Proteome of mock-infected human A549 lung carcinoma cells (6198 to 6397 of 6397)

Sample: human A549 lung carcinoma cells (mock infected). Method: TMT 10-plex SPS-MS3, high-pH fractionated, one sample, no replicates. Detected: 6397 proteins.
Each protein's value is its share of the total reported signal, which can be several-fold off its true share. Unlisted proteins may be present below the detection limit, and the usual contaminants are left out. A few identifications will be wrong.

- FBXL8 (F-box/LRR-repeat protein 8) | 4.7 ppm
- BRD9 (Bromodomain-containing protein 9) | 4.7 ppm
- SBNO2 (Protein strawberry notch homolog 2) | 4.7 ppm
- VRK3 (Serine/threonine-protein kinase VRK3) | 4.7 ppm
- ATG13 (Autophagy-related protein 13) | 4.6 ppm
- HLA-E (HLA class I histocompatibility antigen, alpha chain E) | 4.6 ppm
- C1orf122 (Uncharacterized protein C1orf122) | 4.6 ppm
- MTRF1L (Peptide chain release factor 1-like, mitochondrial) | 4.6 ppm
- ADH6 (Alcohol dehydrogenase 6) | 4.6 ppm
- GNAL (Guanine nucleotide-binding protein G(olf) subunit alpha) | 4.6 ppm
- VPS37C (Vacuolar protein sorting-associated protein 37C) | 4.6 ppm
- MAP3K3 (Mitogen-activated protein kinase kinase kinase 3) | 4.6 ppm
- MUS81 (Structure-specific endonuclease subunit MUS81) | 4.6 ppm
- NDRG4 (Protein NDRG4) | 4.6 ppm
- MBNL1 (Muscleblind-like protein 1) | 4.5 ppm
- MTSS2 (Protein MTSS 2) | 4.5 ppm
- SVBP (Small vasohibin-binding protein) | 4.5 ppm
- ENTPD6 (Ectonucleoside triphosphate diphosphohydrolase 6) | 4.5 ppm
- HEMK2 (Methyltransferase HEMK2) | 4.5 ppm
- SASS6 (Spindle assembly abnormal protein 6 homolog) | 4.5 ppm
- CEP89 (Centrosomal protein of 89 kDa) | 4.5 ppm
- DHRS13 (Dehydrogenase/reductase SDR family member 13) | 4.4 ppm
- DENND11 (DENN domain-containing protein 11) | 4.4 ppm
- ZNF470 (Zinc finger protein 470) | 4.4 ppm
- DESI2 (Deubiquitinase DESI2) | 4.4 ppm
- COBL (Protein cordon-bleu) | 4.4 ppm
- GTPBP2 (GTP-binding protein 2) | 4.4 ppm
- BAHCC1 (BAH and coiled-coil domain-containing protein 1) | 4.4 ppm
- FYN (Tyrosine-protein kinase Fyn) | 4.4 ppm
- MOCOS (Molybdenum cofactor sulfurase) | 4.3 ppm
- WRAP73 (WD repeat-containing protein WRAP73) | 4.3 ppm
- SLC25A21 (Mitochondrial 2-oxodicarboxylate carrier) | 4.3 ppm
- CAPN8 (Calpain-8) | 4.3 ppm
- FYTTD1 (UAP56-interacting factor) | 4.2 ppm
- SLC25A31 (ADP/ATP translocase 4) | 4.2 ppm
- CTNND1 (Catenin delta-1) | 4.1 ppm
- MYO5B (Unconventional myosin-Vb) | 4.1 ppm
- TRIM38 (E3 ubiquitin-protein ligase TRIM38) | 4.1 ppm
- TMEM51 (Transmembrane protein 51) | 4.1 ppm
- BRDT (Bromodomain testis-specific protein) | 4 ppm
- GMIP (GEM-interacting protein) | 4 ppm
- ATXN1L (Ataxin-1-like) | 4 ppm
- ODC1 (Ornithine decarboxylase) | 4 ppm
- GJA1 (Gap junction alpha-1 protein) | 4 ppm
- SHB (SH2 domain-containing adapter protein B) | 3.9 ppm
- CSNK1E (Casein kinase I isoform epsilon) | 3.9 ppm
- APBB1IP (Amyloid beta A4 precursor protein-binding family B member 1-interacting protein) | 3.9 ppm
- AMBRA1 (Activating molecule in BECN1-regulated autophagy protein 1) | 3.9 ppm
- RPS6KA6 (Ribosomal protein S6 kinase alpha-6) | 3.9 ppm
- AP5S1 (AP-5 complex subunit sigma-1) | 3.9 ppm
- RAB27A (Ras-related protein Rab-27A) | 3.8 ppm
- MTMR3 (Phosphatidylinositol-3,5-bisphosphate 3-phosphatase MTMR3) | 3.8 ppm
- SPATA18 (Mitochondria-eating protein) | 3.8 ppm
- TNIK (TRAF2 and NCK-interacting protein kinase) | 3.8 ppm
- SLC12A6 (Solute carrier family 12 member 6) | 3.8 ppm
- HYCC1 (Hyccin) | 3.8 ppm
- MAFF (Transcription factor MafF) | 3.8 ppm
- SCAPER (S phase cyclin A-associated protein in the endoplasmic reticulum) | 3.8 ppm
- FRMD3 (FERM domain-containing protein 3) | 3.8 ppm
- LDHD (Probable D-lactate dehydrogenase, mitochondrial) | 3.7 ppm
- PRKCQ (Protein kinase C theta type) | 3.7 ppm
- SIX5 (Homeobox protein SIX5) | 3.7 ppm
- ZFP42 (Zinc finger protein 42 homolog) | 3.7 ppm
- SNAPC1 (snRNA-activating protein complex subunit 1) | 3.7 ppm
- KAZN (Kazrin) | 3.7 ppm
- DUSP22 (Dual specificity protein phosphatase 22) | 3.7 ppm
- GORASP1 (Golgi reassembly-stacking protein 1) | 3.6 ppm
- IFT140 (Intraflagellar transport protein 140 homolog) | 3.6 ppm
- PDE1B (Dual specificity calcium/calmodulin-dependent 3',5'-cyclic nucleotide phosphodiesterase 1B) | 3.6 ppm
- BACH1 (Transcription regulator protein BACH1) | 3.6 ppm
- RBM41 (RNA-binding protein 41) | 3.6 ppm
- SKA2 (Spindle and kinetochore-associated protein 2) | 3.6 ppm
- KLF10 (Krueppel-like factor 10) | 3.6 ppm
- CHD6 (Chromodomain-helicase-DNA-binding protein 6) | 3.5 ppm
- TMEM208 (Transmembrane protein 208) | 3.5 ppm
- EMC9 (ER membrane protein complex subunit 9) | 3.5 ppm
- SPPL2A (Signal peptide peptidase-like 2A) | 3.5 ppm
- DNAJA4 (DnaJ homolog subfamily A member 4) | 3.5 ppm
- RNF135 (E3 ubiquitin-protein ligase RNF135) | 3.5 ppm
- CASP9 (Caspase-9) | 3.5 ppm
- AS3MT (Arsenite methyltransferase) | 3.4 ppm
- GTF3C6 (General transcription factor 3C polypeptide 6) | 3.4 ppm
- CAMSAP3 (Calmodulin-regulated spectrin-associated protein 3) | 3.4 ppm
- PCYOX1L (Prenylcysteine oxidase 1-like) | 3.3 ppm
- SUCO (SUN domain-containing ossification factor) | 3.3 ppm
- AKR1B15 (Aldo-keto reductase family 1 member B15) | 3.3 ppm
- ZNF286A (Zinc finger protein 286A) | 3.2 ppm
- ZSCAN21 (Zinc finger and SCAN domain-containing protein 21) | 3.2 ppm
- KDM3A (Lysine-specific demethylase 3A) | 3.2 ppm
- BRWD1 (Bromodomain and WD repeat-containing protein 1) | 3.1 ppm
- HPDL (4-hydroxyphenylpyruvate dioxygenase-like protein) | 3.1 ppm
- SAP30 (Histone deacetylase complex subunit SAP30) | 3.1 ppm
- CCDC117 (Coiled-coil domain-containing protein 117) | 3.1 ppm
- CCT6B (T-complex protein 1 subunit zeta-2) | 3 ppm
- DCUN1D2 (DCN1-like protein 2) | 3 ppm
- RBPMS2 (RNA-binding protein with multiple splicing 2) | 3 ppm
- SLC67A1 (Solute carrier family 67 member A1) | 2.9 ppm
- ANKRD49 (Ankyrin repeat domain-containing protein 49) | 2.9 ppm
- TOPAZ1 (Protein TOPAZ1) | 2.9 ppm
- NUSAP1 (Nucleolar and spindle-associated protein 1) | 2.9 ppm
- RBMXL1 (RNA binding motif protein, X-linked-like-1) | 2.9 ppm
- CTSF (Cathepsin F) | 2.8 ppm
- STK32B (Serine/threonine-protein kinase 32B) | 2.8 ppm
- BTBD8 (BTB/POZ domain-containing protein 8) | 2.8 ppm
- TEAD4 (Transcriptional enhancer factor TEF-3) | 2.7 ppm
- MBTPS2 (Membrane-bound transcription factor site-2 protease) | 2.7 ppm
- ZDHHC6 (Palmitoyltransferase ZDHHC6) | 2.7 ppm
- PEX26 (Peroxisome assembly protein 26) | 2.7 ppm
- RPGR (X-linked retinitis pigmentosa GTPase regulator) | 2.7 ppm
- GEN1 (Flap endonuclease GEN homolog 1) | 2.6 ppm
- UBL3 (Ubiquitin-like protein 3) | 2.6 ppm
- CPNE4 (Copine-4) | 2.6 ppm
- SNTB1 (Beta-1-syntrophin) | 2.6 ppm
- OTUD4 (OTU domain-containing protein 4) | 2.6 ppm
- DGKD (Diacylglycerol kinase delta) | 2.6 ppm
- MAP4K2 (Mitogen-activated protein kinase kinase kinase kinase 2) | 2.6 ppm
- SEMA4G (Semaphorin-4G) | 2.6 ppm
- CPM (Carboxypeptidase M) | 2.6 ppm
- STXBP5 (Syntaxin-binding protein 5) | 2.6 ppm
- ZC3H10 (Zinc finger CCCH domain-containing protein 10) | 2.6 ppm
- TTC21B (Tetratricopeptide repeat protein 21B) | 2.6 ppm
- PARD3B (Partitioning defective 3 homolog B) | 2.5 ppm
- PLCL2 (Inactive phospholipase C-like protein 2) | 2.5 ppm
- ZNF695 (Zinc finger protein 695) | 2.4 ppm
- SEC22A (Vesicle-trafficking protein SEC22a) | 2.4 ppm
- QPRT (Nicotinate-nucleotide pyrophosphorylase [carboxylating]) | 2.4 ppm
- DLG2 (Disks large homolog 2) | 2.4 ppm
- GALNT13 (Polypeptide N-acetylgalactosaminyltransferase 13) | 2.4 ppm
- RGPD2 (RANBP2-like and GRIP domain-containing protein 2) | 2.4 ppm
- DNAH5 (Dynein axonemal heavy chain 5) | 2.4 ppm
- PSMC3IP (Homologous-pairing protein 2 homolog) | 2.4 ppm
- SENP2 (Sentrin-specific protease 2) | 2.4 ppm
- PPM1H (Protein phosphatase 1H) | 2.3 ppm
- NRM (Nurim) | 2.3 ppm
- ORMDL3 (ORM1-like protein 3) | 2.3 ppm
- SLC38A9 (Neutral amino acid transporter 9) | 2.2 ppm
- KIAA0930 (Uncharacterized protein KIAA0930) | 2.2 ppm
- MT1E (Metallothionein-1E) | 2.2 ppm
- GALNT12 (Polypeptide N-acetylgalactosaminyltransferase 12) | 2.2 ppm
- STAT4 (Signal transducer and activator of transcription 4) | 2.1 ppm
- RNPC3 (RNA-binding region-containing protein 3) | 2.1 ppm
- DAB2IP (Disabled homolog 2-interacting protein) | 2.1 ppm
- JUNB (Transcription factor JunB) | 2.1 ppm
- SGO2 (Shugoshin 2) | 2.1 ppm
- CLASP1 (CLIP-associating protein 1) | 2.1 ppm
- LAMA2 (Laminin subunit alpha-2) | 2 ppm
- GPRASP3 (G protein-coupled receptor associated sorting protein 3) | 2 ppm
- MEGF8 (Multiple epidermal growth factor-like domains protein 8) | 2 ppm
- SPIRE1 (Protein spire homolog 1) | 2 ppm
- MBTPS1 (Membrane-bound transcription factor site-1 protease) | 1.9 ppm
- SLC27A1 (Long-chain fatty acid transport protein 1) | 1.9 ppm
- TRPM7 (Transient receptor potential cation channel subfamily M member 7) | 1.9 ppm
- PRKAB2 (5'-AMP-activated protein kinase subunit beta-2) | 1.9 ppm
- KDM2B (Lysine-specific demethylase 2B) | 1.8 ppm
- DNAH9 (Dynein axonemal heavy chain 9) | 1.8 ppm
- EXTL3 (Exostosin-like 3) | 1.8 ppm
- PIP4P2 (Type 2 phosphatidylinositol 4,5-bisphosphate 4-phosphatase) | 1.8 ppm
- RAB29 (Ras-related protein Rab-7L1) | 1.8 ppm
- ARAP3 (Arf-GAP with Rho-GAP domain, ANK repeat and PH domain-containing protein 3) | 1.8 ppm
- RPS6KA5 (Ribosomal protein S6 kinase alpha-5) | 1.7 ppm
- FCSK (L-fucose kinase) | 1.7 ppm
- ZNF300 (Zinc finger protein 300) | 1.7 ppm
- MAN2A2 (Alpha-mannosidase 2x) | 1.7 ppm
- TBC1D22A (TBC1 domain family member 22A) | 1.7 ppm
- LYRM4 (LYR motif-containing protein 4) | 1.7 ppm
- PANK3 (Pantothenate kinase 3) | 1.7 ppm
- NIBAN1 (Protein Niban 1) | 1.6 ppm
- USP30 (Ubiquitin carboxyl-terminal hydrolase 30) | 1.6 ppm
- KDM5A (Lysine-specific demethylase 5A) | 1.6 ppm
- BAK1 (Bcl-2 homologous antagonist/killer) | 1.6 ppm
- DCLK2 (Serine/threonine-protein kinase DCLK2) | 1.6 ppm
- KALRN (Kalirin) | 1.5 ppm
- PRRC2C (Protein PRRC2C) | 1.5 ppm
- EME1 (Structure-specific endonuclease subunit EME1) | 1.5 ppm
- FZD2 (Frizzled-2) | 1.5 ppm
- TCHP (Trichoplein keratin filament-binding protein) | 1.4 ppm
- ZNF740 (Zinc finger protein 740) | 1.4 ppm
- FAAP100 (Fanconi anemia core complex-associated protein 100) | 1.3 ppm
- HECW1 (E3 ubiquitin-protein ligase HECW1) | 1.3 ppm
- FRAS1 (Extracellular matrix organizing protein FRAS1) | 1.3 ppm
- CRTC1 (CREB-regulated transcription coactivator 1) | 1.3 ppm
- CNNM1 (Metal transporter CNNM1) | 1.3 ppm
- DNAJB2 (DnaJ homolog subfamily B member 2) | 1.3 ppm
- SNX19 (Sorting nexin-19) | 1.2 ppm
- C2orf72 (Uncharacterized protein C2orf72) | 1.1 ppm
- PLEKHM1 (Pleckstrin homology domain-containing family M member 1) | 1.1 ppm
- CCDC88C (Protein Daple) | 1.1 ppm
- LATS2 (Serine/threonine-protein kinase LATS2) | 1.1 ppm
- MTFR2 (Mitochondrial fission regulator 2) | 1.1 ppm
- EEIG2 (EEIG family member 2) | 0.97 ppm
- ISG20 (Interferon-stimulated gene 20 kDa protein) | 0.92 ppm
- GAL3ST1 (Galactosylceramide sulfotransferase) | 0.84 ppm
- TUB (Tubby protein homolog) | 0.83 ppm
- ARL6IP4 (ADP-ribosylation factor-like protein 6-interacting protein 4) | 0.79 ppm
- IQCJ-SCHIP1 (IQCJ-SCHIP1 readthrough transcript protein) | 0.78 ppm
- ANPEP (Aminopeptidase N) | 0.65 ppm
- RFX7 (DNA-binding protein RFX7) | 0.55 ppm
- CMTM7 (CKLF-like MARVEL transmembrane domain-containing protein 7) | 0.51 ppm
- PRODH2 (Hydroxyproline dehydrogenase) | 0.5 ppm
- CFAP44 (Cilia- and flagella-associated protein 44) | 0.41 ppm